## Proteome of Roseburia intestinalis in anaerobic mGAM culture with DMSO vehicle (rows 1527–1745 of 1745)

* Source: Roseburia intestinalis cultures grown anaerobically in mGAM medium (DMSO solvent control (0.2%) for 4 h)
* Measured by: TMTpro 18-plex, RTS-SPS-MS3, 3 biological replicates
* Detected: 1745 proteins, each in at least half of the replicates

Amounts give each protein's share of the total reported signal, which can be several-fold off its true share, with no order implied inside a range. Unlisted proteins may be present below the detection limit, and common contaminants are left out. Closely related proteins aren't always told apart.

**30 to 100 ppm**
Gene	Name
araA	L-arabinose isomerase
argR	Arginine repressor
cbiD	Cobalt-precorrin-5B C(1)-methyltransferase
cobA	Uroporphyrinogen-III C-methyltransferase
cobI	Precorrin-2 C(20)-methyltransferase
cobQ	Cobyric acid synthase CobQ
csm1	CRISPR system single-strand-specific deoxyribonuclease Cas10/Csm1 (subtype III-A)
folC	Bifunctional protein FolC
galT	Galactose-1-phosphate uridylyltransferase
hisC	Histidinol-phosphate aminotransferase
hypB	Hydrogenase accessory protein HypB
minC	Probable septum site-determining protein MinC
nagA	N-acetylglucosamine-6-phosphate deacetylase
nspC	Carboxynorspermidine/carboxyspermidine decarboxylase
pcp	Pyrrolidone-carboxylate peptidase
pgsA	CDP-diacylglycerol--glycerol-3-phosphate 3-phosphatidyltransferase
priA	Primosomal protein N
rnhB	Ribonuclease
ROSINTL182_05147	Uncharacterized protein
ROSINTL182_05266	Uncharacterized protein
ROSINTL182_05385	4Fe-4S binding domain protein
ROSINTL182_05388	Methyltransferase domain protein
ROSINTL182_05474	Beta-1,4-mannooligosaccharide phosphorylase
ROSINTL182_05503	Histidine kinase
ROSINTL182_05616	Metallo-beta-lactamase domain protein
ROSINTL182_05628	Histidine kinase
ROSINTL182_05630	Stage 0 sporulation protein A homolog
ROSINTL182_05705	DUF4367 domain-containing protein
ROSINTL182_05791	ABC transporter, ATP-binding protein
ROSINTL182_05824	N-acetylmuramoyl-L-alanine amidase
ROSINTL182_05869	Histidine kinase
ROSINTL182_05890	ABC transporter, permease protein
ROSINTL182_05895	Polygalacturonase (Pectinase)
ROSINTL182_05938	Pseudouridine synthase, RluA family
ROSINTL182_05970	DUF4832 domain-containing protein
ROSINTL182_06004	Spo0E like sporulation regulatory protein
ROSINTL182_06017	ABC transporter, ATP-binding protein
ROSINTL182_06088	Cyclic diguanylate phosphodiesterase (EAL) domain protein
ROSINTL182_06169	RNA pseudouridine synthase
ROSINTL182_06175	PEGA domain-containing protein
ROSINTL182_06262	Phosphoesterase
ROSINTL182_06279	NlpC/P60 family protein
ROSINTL182_06296	Pyridine nucleotide-disulfide oxidoreductase
ROSINTL182_06335	Glycosyl hydrolase, family 43
ROSINTL182_06409	AAA domain-containing protein
ROSINTL182_06429	Tartrate dehydratase subunit alpha
ROSINTL182_06445	AbiEi antitoxin N-terminal domain-containing protein
ROSINTL182_06448	Orn/Lys/Arg decarboxylase, major domain protein
ROSINTL182_06481	Transposase IS4-like domain-containing protein
ROSINTL182_06540	DDE_Tnp_1 domain-containing protein
ROSINTL182_06618	Mannitol_dh_C domain-containing protein
ROSINTL182_06620	Transcriptional regulator, AraC family
ROSINTL182_06667	Diguanylate cyclase (GGDEF) domain protein
ROSINTL182_06750	Putative threonine-phosphate decarboxylase
ROSINTL182_06795	Beta-galactosidase trimerisation domain-containing protein
ROSINTL182_06832	DNA helicase
ROSINTL182_06881	HTH cro/C1-type domain-containing protein
ROSINTL182_06908	Bacterial membrane protein YfhO
ROSINTL182_06989	ABC transporter, ATP-binding protein
ROSINTL182_07106	Selenium-dependent molybdenum hydroxylase system protein, YqeB family
ROSINTL182_07239	Spore protein YkvP
ROSINTL182_07318	ThiF family protein
ROSINTL182_07328	Stage 0 sporulation protein A homolog
ROSINTL182_07438	Major capsid protein
ROSINTL182_07515	Carbon starvation protein CstA
ROSINTL182_07549	ABC transmembrane type-1 domain-containing protein
ROSINTL182_07613	Adenosylcobinamide kinase
ROSINTL182_07681	ABC transporter, permease protein
ROSINTL182_07732	Diguanylate cyclase (GGDEF) domain protein
ROSINTL182_07742	DUF5717 domain-containing protein
ROSINTL182_07761	Resolvase, N-terminal domain protein
ROSINTL182_07961	Histidine kinase
ROSINTL182_07966	CheX domain-containing protein
ROSINTL182_07983	Flavoprotein family protein
ROSINTL182_08018	Transketolase, C-terminal domain protein
ROSINTL182_08080	TGc domain-containing protein
ROSINTL182_08112	Stage 0 sporulation protein A homolog
ROSINTL182_08137	ABC transporter, permease protein
ROSINTL182_08155	Hydrolase, NUDIX family
ROSINTL182_08257	Serine-type D-Ala-D-Ala carboxypeptidase
ROSINTL182_08263	S4 domain protein
ROSINTL182_08266	Pseudouridine synthase
ROSINTL182_08272	PP-loop family protein
ROSINTL182_08274	Acyltransferase
ROSINTL182_08364	Histidine kinase
ROSINTL182_08480	UPF0237 protein ROSINTL182_08480
ROSINTL182_08625	Stage 0 sporulation protein A homolog
ROSINTL182_08739	DegV family protein
ROSINTL182_08803	CBS domain protein
ROSINTL182_08840	PHP domain protein
ROSINTL182_08953	Putative adenosine deaminase
ROSINTL182_09087	Tetratricopeptide repeat protein
ROSINTL182_09269	HTH cro/C1-type domain-containing protein
ROSINTL182_09318	DUF4238 domain-containing protein
ROSINTL182_09366	Acetyltransferase, GNAT family
ROSINTL182_09498	DUF4367 domain-containing protein
ROSINTL182_09575	DNA-binding helix-turn-helix protein
ROSINTL182_09662	SMI1 / KNR4 family protein
ROSINTL182_09700	Resolvase, N-terminal domain protein
sdaAB	L-serine deaminase
sigV	RNA polymerase sigma factor SigV
uca	Urea carboxylase
xseA	Exodeoxyribonuclease 7 large subunit

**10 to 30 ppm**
Gene name	Name
atzF	Allophanate hydrolase
cas1	CRISPR-associated endonuclease Cas1
cbiQ	Cobalt ABC transporter, permease protein CbiQ
csm5	CRISPR system Cms protein Csm5
cysA	Sulfate ABC transporter, ATP-binding protein
dcm	DNA (cytosine-5-)-methyltransferase
flgM	Negative regulator of flagellin synthesis
gatC	Aspartyl/glutamyl-tRNA(Asn/Gln) amidotransferase subunit C
licT	Transcription antiterminator LicT
lspA	Lipoprotein signal peptidase
pfkB	Tagatose-6-phosphate kinase
prmA	Ribosomal protein L11 methyltransferase
ROSINTL182_05005	Uncharacterized protein
ROSINTL182_05068	SH3 domain protein
ROSINTL182_05115	SGNH_hydro domain-containing protein
ROSINTL182_05127	Cytidine and deoxycytidylate deaminase zinc-binding region
ROSINTL182_05181	Cys/Met metabolism PLP-dependent enzyme
ROSINTL182_05215	Phospholipase, patatin family
ROSINTL182_05464	Basic membrane protein
ROSINTL182_05509	Oxidoreductase
ROSINTL182_05532	Uncharacterized protein
ROSINTL182_05536	Adapter protein MecA 1
ROSINTL182_05543	Spore protein YkvP/CgeB glycosyl transferase-like domain-containing protein
ROSINTL182_05639	ABC transporter, solute-binding protein
ROSINTL182_05664	DNA-binding helix-turn-helix protein
ROSINTL182_05685	Bacterial group 2 Ig-like protein
ROSINTL182_05689	Kinase, PfkB family
ROSINTL182_05702	Polysaccharide deacetylase
ROSINTL182_05739	Glycosyltransferase, group 2 family protein
ROSINTL182_05764	Glycosyltransferase RgtA/B/C/D-like domain-containing protein
ROSINTL182_05785	Uncharacterized protein
ROSINTL182_05951	Ribonuclease, Rne/Rng family
ROSINTL182_06059	Vanadium nitrogenase
ROSINTL182_06101	WYL domain-containing protein
ROSINTL182_06103	Inner membrane protein YeeR
ROSINTL182_06110	Orotate phosphoribosyltransferase
ROSINTL182_06114	Putative component of 'biosynthetic module' domain-containing protein
ROSINTL182_06143	Putative DNA replication protein DnaC
ROSINTL182_06220	Exonuclease, DNA polymerase III, epsilon subunit family
ROSINTL182_06230	Cobalt transport protein
ROSINTL182_06250	ABC transporter, ATP-binding protein
ROSINTL182_06384	Isoamylase N-terminal domain protein
ROSINTL182_06387	Putative esterase
ROSINTL182_06423	Diguanylate cyclase (GGDEF) domain protein
ROSINTL182_06427	LysR substrate binding domain protein
ROSINTL182_06547	CDP-glycerol:poly(Glycerophosphate) glycerophosphotransferase
ROSINTL182_06632	Abhydrolase_3 domain-containing protein
ROSINTL182_06698	DUF1349 domain-containing protein
ROSINTL182_06707	ISSag9, transposase family protein
ROSINTL182_06733	Stage 0 sporulation protein A homolog
ROSINTL182_06783	Diguanylate cyclase (GGDEF) domain protein
ROSINTL182_06807	Uncharacterized protein
ROSINTL182_06815	Mutator mutT protein
ROSINTL182_06816	HNHc domain-containing protein
ROSINTL182_06967	Hydrolase, TatD family
ROSINTL182_06990	Transcriptional regulator, GntR family
ROSINTL182_07046	Cof-like hydrolase
ROSINTL182_07290	DNA-binding helix-turn-helix protein
ROSINTL182_07296	RecBCD enzyme subunit RecD
ROSINTL182_07310	ABC transporter, ATP-binding protein
ROSINTL182_07410	Pseudouridine synthase
ROSINTL182_07484	DNA-binding helix-turn-helix protein
ROSINTL182_07508	ABC transporter, ATP-binding protein
ROSINTL182_07530	Peptide chain release factor 3
ROSINTL182_07548	Uncharacterized protein
ROSINTL182_07578	ABC transporter, solute-binding protein
ROSINTL182_07604	Alpha-L-fucosidase
ROSINTL182_07659	HD domain protein
ROSINTL182_07821	Oxidoreductase, short chain dehydrogenase/reductase family protein
ROSINTL182_07850	Ribosomal RNA small subunit methyltransferase E
ROSINTL182_07885	Diguanylate cyclase (GGDEF) domain protein
ROSINTL182_07997	DUF1538 domain-containing protein
ROSINTL182_08061	Transcriptional regulator, LacI family
ROSINTL182_08144	Glyco_hydro_36 domain-containing protein
ROSINTL182_08183	Arabinogalactan endo-beta-1,4-galactanase
ROSINTL182_08201	ATPase/histidine kinase/DNA gyrase B/HSP90 domain protein
ROSINTL182_08348	Efflux ABC transporter, permease protein
ROSINTL182_08390	Pyridoxamine 5'-phosphate oxidase family protein
ROSINTL182_08523	Aminotransferase, class I/II
ROSINTL182_08557	Glycosylase
ROSINTL182_08605	Tat pathway signal sequence domain protein
ROSINTL182_08672	ImpB/MucB/SamB family protein
ROSINTL182_08746	RNase H type-1 domain-containing protein
ROSINTL182_08776	Histidine kinase
ROSINTL182_08793	Uncharacterized protein
ROSINTL182_08876	Transcriptional regulator, MarR family
ROSINTL182_08877	Stage 0 sporulation protein A homolog
ROSINTL182_08881	Transcriptional regulator, LacI family
ROSINTL182_08944	Efflux ABC transporter, permease protein
ROSINTL182_08978	Histidine kinase
ROSINTL182_09023	Purine nucleoside phosphorylase
ROSINTL182_09041	LysR substrate binding domain protein
ROSINTL182_09210	Uncharacterized protein
ROSINTL182_09383	Flagellar hook-associated protein 2 C-terminal domain-containing protein
ROSINTL182_09444	Recombinase
ROSINTL182_09480	Uncharacterized protein
ROSINTL182_09560	Alpha-L-rhamnosidase
ROSINTL182_09699	DUF5301 domain-containing protein
ROSINTL182_09733	Putative nicotinate-nucleotide--dimethylbenzimidazole phosphoribosyltransferase
uvrC	UvrABC system protein C
yedF	Selenium metabolism protein YedF

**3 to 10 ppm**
Gene	Description
flgD	Basal-body rod modification protein FlgD
ribF	Riboflavin biosynthesis protein
ROSINTL182_05114	Gylcosyl hydrolase 115 C-terminal domain-containing protein
ROSINTL182_05529	ATP synthase, subunit F
ROSINTL182_06391	Beta_helix domain-containing protein
ROSINTL182_06446	Uncharacterized protein
ROSINTL182_06525	Glycosyltransferase, group 2 family protein
ROSINTL182_06725	Transcriptional regulator, MarR family
ROSINTL182_06974	4Fe-4S Mo/W bis-MGD-type domain-containing protein
ROSINTL182_07509	PqqD family protein
ROSINTL182_08024	Carbohydrate kinase, FGGY family protein
ROSINTL182_08382	Citrate synthase
ROSINTL182_08703	Oxidoreductase, short chain dehydrogenase/reductase family protein
ROSINTL182_08858	Transcriptional regulator, AraC family
ROSINTL182_09172	Sensor histidine kinase VirS domain protein